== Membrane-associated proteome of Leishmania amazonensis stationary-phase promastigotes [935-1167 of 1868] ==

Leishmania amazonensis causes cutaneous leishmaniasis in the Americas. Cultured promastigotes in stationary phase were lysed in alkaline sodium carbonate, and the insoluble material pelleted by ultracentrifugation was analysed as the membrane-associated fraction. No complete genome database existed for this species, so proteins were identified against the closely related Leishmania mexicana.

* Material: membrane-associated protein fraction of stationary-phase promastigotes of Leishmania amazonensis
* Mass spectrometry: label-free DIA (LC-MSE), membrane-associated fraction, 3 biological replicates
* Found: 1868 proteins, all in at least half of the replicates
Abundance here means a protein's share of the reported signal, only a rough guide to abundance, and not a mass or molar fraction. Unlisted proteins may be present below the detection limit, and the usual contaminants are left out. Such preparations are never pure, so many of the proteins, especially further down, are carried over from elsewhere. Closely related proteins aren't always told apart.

rank	gene	accession	description	share (%)
935	LinJ.36.1390	LinJ.36.1390:mRNA-p1	N-acetyltransferase subunit Nat1, putative	0.016
936	LmxM.31.0520	LmxM.31.0520.1-p1	profilin, putative	0.016
937	LinJ.31.3160	LinJ.31.3160:mRNA-p1	hypothetical protein, conserved	0.016
938	LinJ.36.4750	LinJ.36.4750:mRNA-p1	ABC1 protein, putative	0.016
939	LmxM.16.0010	LmxM.16.0010.1-p1	hypothetical protein, conserved	0.016
940	LmxM.19.0300	LmxM.19.0300.1-p1	RNA binding protein, putative	0.016
941	LmxM.05.1215	LmxM.05.1215.1-p1	surface antigen-like protein	0.016
942	LmxM.28.2180	LmxM.28.2180.1-p1	hypothetical protein, conserved	0.016
943	LmxM.09.1400	LmxM.09.1400.1-p1	hypothetical protein, unknown function	0.015
944	LmxM.17.0640	LmxM.17.0640.1-p1	VID27 cytoplasmic protein, putative	0.015
945	LmxM.06.0110	LmxM.06.0110.1-p1	hypothetical protein, conserved	0.015
946	LmxM.13.0670	LmxM.13.0670.1-p1	mannose-specific lectin, putative	0.015
947	LmxM.36.4780	LmxM.36.4780.1-p1	paraflagellar rod component, putative	0.015
948	LmxM.29.3190	LmxM.29.3190.1-p1	3-hydroxy-3-methylglutaryl-CoA reductase, putative	0.015
949	LmxM.32.1680	LmxM.32.1680.1-p1	thiamine biosynthesis-like protein	0.015
950	LmxM.23.0570	LmxM.23.0570.1-p1	MYCBP-associated protein family, putative	0.015
951	LmxM.08_29.2160	LmxM.08_29.2160.1-p1	rab-GDP dissociation inhibitor, putative	0.015
952	LmxM.04.1050	LmxM.04.1050.1-p1	acyltransferase-like protein, copy 2	0.015
953	LinJ.28.0240	LinJ.28.0240:mRNA-p1	glycerol-3-phosphate dehydrogenase (FAD-dependent), mitochondrial	0.015
954	LinJ.35.4990	LinJ.35.4990:mRNA-p1	hypothetical protein, conserved	0.015
955	LmxM.28.1110	LmxM.28.1110.1-p1	WD domain, G-beta repeat, putative	0.015
956	LmxM.31.0890	LmxM.31.0890.1-p1	ethanolamine-phosphate cytidylyltransferase	0.015
957	LmxM.03.0690	LmxM.03.0690.1-p1	DEAD/DEAH box helicase, putative	0.015
958	LmxM.33.4100	LmxM.33.4100.1-p1	hypothetical protein, conserved	0.015
959	LinJ.26.0660	LinJ.26.0660:mRNA-p1	Qc-SNARE protein, putative	0.015
960	LinJ.09.0430	LinJ.09.0430:mRNA-p1	catalytic subunit of the vacuolar transporter chaperone 4, putative	0.015
961	LmxM.24.0320	LmxM.24.0320.1-p1	fumarate hydratase, putative	0.015
962	LinJ.34.2280	LinJ.34.2280:mRNA-p1	hypothetical protein, conserved	0.015
963	LinJ.31.0140	LinJ.31.0140:mRNA-p1	hypothetical protein, unknown function	0.015
964	LmxM.36.3310	LmxM.36.3310.1-p1	actin-like protein, putative	0.015
965	LmxM.11.0810	LmxM.11.0810.1-p1	hypothetical protein, conserved	0.015
966	LmxM.36.6330	LmxM.36.6330.1-p1	hypothetical protein, conserved	0.015
967	LmxM.08_29.0120	LmxM.08_29.0120.1-p1	proteasome regulatory non-ATPase subunit, putative	0.015
968	LmxM.33.2820	LmxM.33.2820.1-p1	regulatory subunit of protein kinase a-like protein	0.015
969	LmxM.32.2040	LmxM.32.2040.1-p1	Nucleoporin NUP89	0.015
970	LmxM.25.1620	LmxM.25.1620.1-p1	hypothetical protein, conserved	0.015
971	LinJ.15.0270	LinJ.15.0270:mRNA-p1	lysyl-tRNA synthetase, putative	0.015
972	LmxM.31.2200	LmxM.31.2200.1-p1	U5 small nuclear ribonucleoprotein component, putative	0.015
973	LmxM.08_29.2570	LmxM.08_29.2570.1-p1	serine/threonine-protein kinase, putative	0.015
974	LinJ.28.1020	LinJ.28.1020:mRNA-p1	Mitochondrial import receptor subunit ATOM46, putative	0.015
975	LmxM.27.0300	LmxM.27.0300.1-p1	methylmalonyl-coenzyme a mutase, putative	0.015
976	LmxM.36.4360	LmxM.36.4360.1-p1	Regulatory particle triple-A ATPase subunit 6	0.015
977	LmxM.28.1280	LmxM.28.1280.1-p1	phenylalanine-4-hydroxylase, putative	0.015
978	LmxM.14.1050	LmxM.14.1050.1-p1	COQ9, putative	0.015
979	LmxM.36.5660	LmxM.36.5660.1-p1	FAD dependent oxidoreductase, putative	0.014
980	LinJ.24.0790	LinJ.24.0790:mRNA-p1	malic enzyme, putative	0.014
981	LinJ.03.0670	LinJ.03.0670:mRNA-p1	DEAD/DEAH box helicase, putative	0.014
982	LmxM.08_29.1830	LmxM.08_29.1830.1-p1	dihydrolipoamide dehydrogenase, putative	0.014
983	LmxM.32.0080	LmxM.32.0080.1-p1	hypothetical protein, conserved	0.014
984	LmxM.29.1940	LmxM.29.1940.1-p1	succinyl-coa:3-ketoacid-coenzyme a transferase- like protein	0.014
985	LmxM.19.1120	LmxM.19.1120.1-p1	proteasome regulatory non-ATP-ase subunit 9, putative	0.014
986	LinJ.36.2230	LinJ.36.2230:mRNA-p1	chaperone protein DnaJ, putative	0.014
987	LmxM.31.0440	LmxM.31.0440.1-p1	Protein of unknown function (DUF1279), putative	0.014
988	LinJ.11.1000	LinJ.11.1000:mRNA-p1	pyruvate phosphate dikinase, putative	0.014
989	LinJ.36.4210	LinJ.36.4210:mRNA-p1	hypothetical protein, conserved	0.014
990	LinJ.18.1340	LinJ.18.1340:mRNA-p1	hypothetical protein, conserved	0.014
991	LmxM.17.0200	LmxM.17.0200.1-p1	receptor-type adenylate cyclase a	0.014
992	LmxM.15.0050	LmxM.15.0050.1-p1	cytochrome-b5 reductase, putative	0.014
993	LmxM.17.0070	LmxM.17.0070.1-p1	ADP-ribosylation factor, putative	0.014
994	LmxM.18.0680	LmxM.18.0680.1-p1	citrate synthase, putative	0.014
995	LmxM.28.2260	LmxM.28.2260.1-p1	glycosomal membrane protein, putative	0.014
996	LmxM.28.2500	LmxM.28.2500.1-p1	Eukaryotic translation initiation factor 4E-3	0.014
997	LmxM.12.0030	LmxM.12.0030.1-p1	proteasome beta-1 subunit, putative	0.014
998	LmxM.29.0380	LmxM.29.0380.1-p1	phosphatase 2C, putative	0.014
999	LmxM.31.0850	LmxM.31.0850.1-p1	polypyrimidine tract-binding protein, putative	0.014
1000	LmxM.34.1300	LmxM.34.1300.1-p1	ubiquitin-conjugating enzyme E2, putative	0.014
1001	LinJ.29.2660	LinJ.29.2660:mRNA-p1	RNA polymerase-associated protein CTR9, putative	0.014
1002	LmxM.28.1140	LmxM.28.1140.1-p1	electron-transfer-flavoprotein, alpha polypeptide, putative	0.014
1003	LmxM.25.0760	LmxM.25.0760.1-p1	hypothetical protein, conserved	0.014
1004	LmxM.36.0440	LmxM.36.0440.1-p1	hypothetical protein, conserved	0.014
1005	LmxM.06.0030	LmxM.06.0030.1-p1	WD domain, G-beta repeat, putative	0.014
1006	LmxM.30.1680	LmxM.30.1680.1-p1	hypothetical protein, conserved	0.014
1007	LmxM.32.2610	LmxM.32.2610.1-p1	Mitochondrial-processing peptidase subunit alpha	0.014
1008	LmxM.32.1500	LmxM.32.1500.1-p1	hypothetical protein, conserved	0.014
1009	LmxM.34.4850	LmxM.34.4850.1-p1	proteasome alpha 1 subunit, putative	0.014
1010	LmxM.25.1630	LmxM.25.1630.1-p1	diacylglycerol acyltransferase, putative	0.014
1011	LinJ.22.0810	LinJ.22.0810:mRNA-p1	hypothetical protein, conserved	0.014
1012	LmxM.14.1330	LmxM.14.1330.1-p1	DnaJ domain containing protein, putative	0.014
1013	LmxM.05.1210	LmxM.05.1210.1-p1	protein phosphatase type 1 regulator-like protein	0.014
1014	LmxM.36.6270	LmxM.36.6270.1-p1	chaperone protein DnaJ, putative	0.014
1015	LmxM.29.0900	LmxM.29.0900.1-p1	hypothetical protein, conserved	0.014
1016	LmxM.16.0960	LmxM.16.0960.1-p1	methyltransferase domain containing protein, putative	0.014
1017	LmxM.13.0460	LmxM.13.0460.1-p1	hypothetical protein, conserved	0.014
1018	LmxM.16.1430	LmxM.16.1430.1-p1	Paraflagellar rod protein 2	0.014
1019	LinJ.23.0300	LinJ.23.0300:mRNA-p1	argininosuccinate synthase, putative	0.014
1020	LmxM.27.2100	LmxM.27.2100.1-p1	RNA-binding protein, putative	0.014
1021	LmxM.26.1850	LmxM.26.1850.1-p1	Engulfment and cell motility domain-containing protein	0.014
1022	LinJ.26.0630	LinJ.26.0630:mRNA-p1	protein disulfide isomerase, putative	0.014
1023	LmxM.17.1160	LmxM.17.1160.1-p1	UDP-sugar pyrophosphorylase	0.014
1024	LinJ.36.6360	LinJ.36.6360:mRNA-p1	CCR4-NOT transcription complex subunit 10, putative	0.014
1025	LmxM.33.3060	LmxM.33.3060.1-p1	mitochondrial carrier protein-like protein	0.014
1026	LmxM.32.2800	LmxM.32.2800.1-p1	hypothetical protein, conserved	0.013
1027	LmxM.15.1290	LmxM.15.1290.1-p1	mitochondrial DNA topoisomerase II	0.013
1028	LmxM.06.0860	LmxM.06.0860.1-p1	dihydrofolate reductase-thymidylate synthase	0.013
1029	LmxM.10.1170	LmxM.10.1170.1-p1	small GTP-binding protein Rab7, putative	0.013
1030	LinJ.10.0390	LinJ.10.0390:mRNA-p1	folate/biopterin transporter, putative	0.013
1031	LmxM.28.1880	LmxM.28.1880.1-p1	AARP2CN (NUC121) domain/Protein of unknown function (DUF663), putative	0.013
1032	LmxM.20.0660	LmxM.20.0660.1-p1	serine/threonine protein phosphatase 2A regulatory subunit, putative	0.013
1033	LmxM.26.2250	LmxM.26.2250.1-p1	hypothetical protein, conserved	0.013
1034	LmxM.31.1580	LmxM.31.1580.1-p1	phosphomannose isomerase, putative	0.013
1035	LmxM.36.0050	LmxM.36.0050.1-p1	PUF1, putative	0.013
1036	LinJ.36.3100	LinJ.36.3100:mRNA-p1	succinyl-CoA ligase	0.013
1037	LmxM.20.0375	LmxM.20.0375.1-p1	Metallo-dependent phosphatase-like domain-containing protein	0.013
1038	LmxM.06.1240	LmxM.06.1240.1-p1	FAD binding domain containing protein, putative	0.013
1039	LmxM.21.0760	LmxM.21.0760.1-p1	proteasome regulatory non-ATP-ase subunit 5, putative	0.013
1040	LmxM.10.0360	LmxM.10.0360.1-p1	pteridine transporter ft6, putative	0.013
1041	LmxM.27.0070	LmxM.27.0070.1-p1	hypothetical protein, conserved	0.013
1042	LmxM.15.0130	LmxM.15.0130.1-p1	ATP-dependent RNA helicase, putative	0.013
1043	LinJ.29.0440	LinJ.29.0440:mRNA-p1	hypothetical protein, conserved	0.013
1044	LmxM.21.0520	LmxM.21.0520.1-p1	Nucleoporin NUP41	0.013
1045	LmxM.02.0160	LmxM.02.0160.1-p1	hypothetical protein	0.013
1046	LmxM.18.0670	LmxM.18.0670.1-p1	citrate synthase, putative	0.013
1047	LmxM.10.1250	LmxM.10.1250.1-p1	Protein of unknown function (DUF1861), putative	0.013
1048	LmxM.23.0370	LmxM.23.0370.1-p1	cytochrome c oxidase subunit 10, putative	0.013
1049	LmxM.32.2360	LmxM.32.2360.1-p1	ATP synthase regulation protein NCA2, putative	0.013
1050	LmxM.25.2040	LmxM.25.2040.1-p1	hypothetical protein, conserved	0.013
1051	LinJ.35.0990	LinJ.35.0990:mRNA-p1	aldose 1-epimerase, putative	0.013
1052	LmxM.36.0030	LmxM.36.0030.1-p1	hypothetical protein, conserved	0.013
1053	LmxM.16.0250	LmxM.16.0250.1-p1	protein tyrosine phosphatase-likie protein	0.013
1054	LmxM.08_29.0780	LmxM.08_29.0780.1-p1	U-box domain protein, putative	0.013
1055	LmxM.33.0540	LmxM.33.0540.1-p1	Gamma-soluble NSF attachment protein (SNAP-gamma) (N-ethylmaleimide-sensitive factor attachment protein, gamma), putative	0.013
1056	LmxM.27.1060	LmxM.27.1060.1-p1	cysteine desulfurase, putative	0.013
1057	LinJ.34.0070	LinJ.34.0070:mRNA-p1	ascorbate peroxidase, putative	0.012
1058	LinJ.34.0150	LinJ.34.0150:mRNA-p1	malate dehydrogenase	0.012
1059	LinJ.15.1310	LinJ.15.1310:mRNA-p1	mitochondrial DNA topoisomerase II	0.012
1060	LmxM.31.3040	LmxM.31.3040.1-p1	protein phosphatase 2A catalytic subunit, putative	0.012
1061	LinJ.25.2260	LinJ.25.2260:mRNA-p1	hypothetical protein, conserved	0.012
1062	LmxM.25.1100	LmxM.25.1100.1-p1	DNAj-like protein	0.012
1063	LinJ.32.1540	LinJ.32.1540:mRNA-p1	hypothetical protein, conserved	0.012
1064	LinJ.14.1130	LinJ.14.1130:mRNA-p1	dynein heavy chain, putative	0.012
1065	LinJ.35.0720	LinJ.35.0720:mRNA-p1	Endonuclease/Exonuclease/phosphatase family, putative	0.012
1066	LinJ.09.1280	LinJ.09.1280:mRNA-p1	AAA family ATPase, putative	0.012
1067	LmxM.26.2270	LmxM.26.2270.1-p1	hypothetical protein, conserved	0.012
1068	LinJ.30.0150	LinJ.30.0150:mRNA-p1	Leucine-rich repeat, ribonuclease inhibitor subtype domain-containing protein	0.012
1069	LmxM.15.0770	LmxM.15.0770.1-p1	protein kinase, putative	0.012
1070	LmxM.15.0780	LmxM.15.0780.1-p1	hypothetical protein, conserved	0.012
1071	LmxM.33.0040	LmxM.33.0040.1-p1	DnaJ domain containing protein, putative	0.012
1072	LmxM.24.2180	LmxM.24.2180.1-p1	Trypanosome basal body component protein	0.012
1073	LmxM.29.3280	LmxM.29.3280.1-p1	serine/threonine phosphatase, putative	0.012
1074	LmxM.34.2420	LmxM.34.2420.1-p1	Autophagy-related protein 24	0.012
1075	LmxM.17.0130	LmxM.17.0130.1-p1	hypothetical protein, unknown function	0.012
1076	LinJ.23.0410	LinJ.23.0410:mRNA-p1	NADP-dependent alcohol dehydrogenase, putative	0.012
1077	LinJ.35.2050	LinJ.35.2050:mRNA-p1	Variant SH3 domain containing protein, putative	0.012
1078	LmxM.33.1330	LmxM.33.1330.1-p1	BCS1 N terminal/ATPase family associated with various cellular activities (AAA), putative	0.012
1079	LmxM.29.3220	LmxM.29.3220.1-p1	hypothetical protein, conserved	0.012
1080	LmxM.33.1090	LmxM.33.1090.1-p1	dihydroxyacetone phosphate acyltransferase, putative	0.012
1081	LmxM.08_29.0070	LmxM.08_29.0070.1-p1	syntaxin, putative	0.012
1082	LinJ.36.0620	LinJ.36.0620:mRNA-p1	Elongation factor G1, mitochondrial, putative	0.012
1083	LmxM.33.2930	LmxM.33.2930.1-p1	hypothetical protein, conserved	0.012
1084	LmxM.32.2810	LmxM.32.2810.1-p1	transcription elongation factor-like protein	0.012
1085	LmxM.08_29.2410	LmxM.08_29.2410.1-p1	acyltransferase, putative	0.012
1086	LmxM.32.2550	LmxM.32.2550.1-p1	isocitrate dehydrogenase, putative	0.012
1087	LmxM.31.1750	LmxM.31.1750.1-p1	pumilio/PUF RNA binding protein 7, putative	0.012
1088	LinJ.22.0600	LinJ.22.0600:mRNA-p1	NADH-cytochrome b5 reductase, putative	0.012
1089	LmxM.21.1500	LmxM.21.1500.1-p1	hypothetical protein, conserved	0.012
1090	LmxM.27.0200	LmxM.27.0200.1-p1	hypothetical protein, conserved	0.011
1091	LmxM.36.4620	LmxM.36.4620.1-p1	hypothetical protein, conserved	0.011
1092	LmxM.32.2460	LmxM.32.2460.1-p1	Flagellum attachment zone protein 12	0.011
1093	LmxM.21.0820	LmxM.21.0820.1-p1	Temperature dependent protein affecting M2 dsRNA replication, putative	0.011
1094	LmxM.28.1240	LmxM.28.1240.1-p1	p450 reductase, putative	0.011
1095	LmxM.34.2800	LmxM.34.2800.1-p1	Alpha/beta hydrolase family, putative	0.011
1096	LmxM.02.0550	LmxM.02.0550.1-p1	hypothetical protein, unknown function	0.011
1097	LinJ.21.2090	LinJ.21.2090:mRNA-p1	60S ribosomal protein L32	0.011
1098	LmxM.34.3710	LmxM.34.3710.1-p1	hypothetical protein, conserved	0.011
1099	LmxM.17.0920	LmxM.17.0920.1-p1	ATP-dependent RNA helicase, putative	0.011
1100	LmxM.09.0230	LmxM.09.0230.1-p1	ATP-dependent protease ATPase subunit HslU2	0.011
1101	LmxM.36.4520	LmxM.36.4520.1-p1	hypothetical protein, conserved	0.011
1102	LinJ.29.0120	LinJ.29.0120:mRNA-p1	proteasome regulatory non-ATPase subunit, putative	0.011
1103	LmxM.21.1563	LmxM.21.1563.1-p1	choline dehydrogenase, like protein	0.011
1104	LmxM.04.0850	LmxM.04.0850.1-p1	serine peptidase, Clan S-, family S54, putative	0.011
1105	LmxM.16.1600	LmxM.16.1600.1-p1	eukaryotic translation initiation factor 4 gamma 3	0.011
1106	LmxM.33.3220	LmxM.33.3220.1-p1	aminophospholipid translocase, putative	0.011
1107	LmxM.08.0410	LmxM.08.0410.1-p1	WD domain, G-beta repeat, putative	0.011
1108	LmxM.30.0680	LmxM.30.0680.1-p1	C2 domain containing protein, putative	0.011
1109	LmxM.29.1120	LmxM.29.1120.1-p1	importin alpha, putative	0.011
1110	LmxM.28.2930	LmxM.28.2930.1-p1	Low-affinity phosphate transporter PHO91	0.011
1111	LinJ.26.0490	LinJ.26.0490:mRNA-p1	hypothetical protein, conserved	0.011
1112	LmxM.31.2150	LmxM.31.2150.1-p1	hypothetical protein, conserved	0.011
1113	LmxM.33.0060	LmxM.33.0060.1-p1	hypothetical protein, conserved	0.011
1114	LmxM.27.1850	LmxM.27.1850.1-p1	paraflagellar rod protein 5, putative	0.011
1115	LmxM.02.0560	LmxM.02.0560.1-p1	hypothetical protein, unknown function	0.011
1116	LmxM.34.1570	LmxM.34.1570.1-p1	methyltransferase domain containing protein, putative	0.011
1117	LinJ.15.1100	LinJ.15.1100:mRNA-p1	tryparedoxin peroxidase	0.011
1118	LmxM.05.0960	LmxM.05.0960.1-p1	metallo-peptidase, Clan M-, Family M49	0.011
1119	LmxM.28.2160	LmxM.28.2160.1-p1	methyltransferase domain containing protein, putative	0.011
1120	LmxM.24.1030	LmxM.24.1030.1-p1	dynein light chain, putative	0.011
1121	LmxM.12.0867	LmxM.12.0867.1-p1	hypothetical protein, conserved	0.011
1122	LmxM.36.6370	LmxM.36.6370.1-p1	GTPase activating protein, putative	0.011
1123	LmxM.08_29.0510	LmxM.08_29.0510.1-p1	cofilin-like protein	0.011
1124	LinJ.30.3260	LinJ.30.3260:mRNA-p1	hypothetical protein, conserved	0.011
1125	LmxM.31.0650	LmxM.31.0650.1-p1	AKAP7 2'5' RNA ligase-like domain containing protein, putative	0.011
1126	LmxM.27.1265	LmxM.27.1265.1-p1	cation transporter, putative	0.011
1127	LmxM.21.1340	LmxM.21.1340.1-p1	ATP synthase, putative	0.011
1128	LmxM.34.0630	LmxM.34.0630.1-p1	Nucleoporin NUP65, putative	0.011
1129	LmxM.06.0440	LmxM.06.0440.1-p1	hypothetical protein, conserved	0.011
1130	LmxM.20.0540	LmxM.20.0540.1-p1	RWD domain-containing protein	0.011
1131	LinJ.25.1850	LinJ.25.1850:mRNA-p1	3-oxo-5-alpha-steroid 4-dehydrogenase, putative	0.011
1132	LinJ.35.3960	LinJ.35.3960:mRNA-p1	hypothetical protein, conserved	0.011
1133	LmxM.22.1620	LmxM.22.1620.1-p1	hypothetical protein, conserved	0.011
1134	LmxM.33.4060	LmxM.33.4060.1-p1	ubiquitin hydrolase, putative	0.011
1135	LmxM.36.5620	LmxM.36.5620.1-p1	isoleucyl-tRNA synthetase, putative	0.01
1136	LmxM.33.3050	LmxM.33.3050.1-p1	cytochrome b5-like Heme/Steroid binding domain containing protein, putative	0.01
1137	LmxM.25.0130	LmxM.25.0130.1-p1	elongation factor, putative	0.01
1138	LinJ.29.1190	LinJ.29.1190:mRNA-p1	Ankyrin repeats (3 copies), putative	0.01
1139	LmxM.29.2390	LmxM.29.2390.1-p1	hypothetical protein, conserved	0.01
1140	LmxM.08_29.2280	LmxM.08_29.2280.1-p1	acyltransferase, putative	0.01
1141	LmxM.10.1290	LmxM.10.1290.1-p1	Protein of unknown function (DUF1861), putative	0.01
1142	LmxM.32.2530	LmxM.32.2530.1-p1	NUC173 domain containing protein, putative	0.01
1143	LinJ.33.3230	LinJ.33.3230:mRNA-p1	Flagellar Member 8	0.01
1144	LmxM.36.1330	LmxM.36.1330.1-p1	hypothetical protein, conserved	0.01
1145	LmxM.22.0300	LmxM.22.0300.1-p1	hypothetical protein, conserved	0.01
1146	LinJ.32.2280	LinJ.32.2280:mRNA-p1	hypothetical protein, conserved	0.01
1147	LmxM.33.2650	LmxM.33.2650.1-p1	Domain of unknown function DUF21, putative	0.01
1148	LmxM.09.1510	LmxM.09.1510.1-p1	hypothetical protein, conserved	0.01
1149	LmxM.11.0070	LmxM.11.0070.1-p1	GRIP domain containing protein, putative	0.01
1150	LmxM.32.1840	LmxM.32.1840.1-p1	small GTP-binding protein Rab18, putative	0.01
1151	LmxM.31.0310	LmxM.31.0310.1-p1	intraflagellar transport protein 140, putative	0.01
1152	LmxM.19.1280	LmxM.19.1280.1-p1	SPFH domain / Band 7 family, putative	0.01
1153	LmxM.25.0080	LmxM.25.0080.1-p1	poly(A)-binding protein, putative	0.01
1154	LinJ.32.2820	LinJ.32.2820:mRNA-p1	hypothetical protein, conserved	0.01
1155	LmxM.36.2110	LmxM.36.2110.1-p1	chaperone protein DnaJ, putative	0.0099
1156	LmxM.08.0150	LmxM.08.0150.1-p1	GPI-GlcNAc transferase complex, PIG-H component, putative	0.0099
1157	LinJ.34.1510	LinJ.34.1510:mRNA-p1	d-isomer specific 2-hydroxyacid dehydrogenase- protein	0.0099
1158	LmxM.31.0490	LmxM.31.0490.1-p1	Ras-related protein Rab4, putative	0.0098
1159	LmxM.32.1300	LmxM.32.1300.1-p1	ABC transporter, putative	0.0098
1160	LmxM.10.0220	LmxM.10.0220.1-p1	Amastin surface glycoprotein, putative	0.0098
1161	LmxM.29.1930	LmxM.29.1930.1-p1	succinyl-coa:3-ketoacid-coenzyme a transferase- like protein	0.0098
1162	LmxM.26.0430	LmxM.26.0430.1-p1	nucleotide binding protein-like protein	0.0097
1163	LmxM.10.1080	LmxM.10.1080.1-p1	Eukaryotic translation initiation factor 4 gamma 5	0.0097
1164	LmxM.29.3600	LmxM.29.3600.1-p1	ATP synthase, epsilon chain, putative	0.0097
1165	LmxM.36.1040	LmxM.36.1040.1-p1	Flagellar C1a complex subunit C1a-32, putative	0.0097
1166	LmxM.08_29.0690	LmxM.08_29.0690.1-p1	NADH-ubiquinone oxidoreductase complex I subunit, putative	0.0097
1167	LmxM.09.1270	LmxM.09.1270.1-p1	mitochondrial carrier protein, putative	0.0097